Methylesterase 4 (MES4), Arabidopsis thaliana

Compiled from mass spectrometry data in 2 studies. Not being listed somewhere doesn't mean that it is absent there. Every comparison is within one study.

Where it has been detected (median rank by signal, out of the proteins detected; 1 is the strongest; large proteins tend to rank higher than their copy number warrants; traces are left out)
* seed — #2100 of 7800 (1 study)

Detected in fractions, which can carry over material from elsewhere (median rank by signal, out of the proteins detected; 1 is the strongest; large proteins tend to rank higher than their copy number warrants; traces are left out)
* seed, polysomes — #1500 of 6400 (1 study)
* seed, monosomes — #1600 of 5900 (1 study)

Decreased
* imbibed (48 h) vs after-ripened seeds, monosomal fraction [seeds of Arabidopsis thaliana accession Col-0]: 5× (n=3)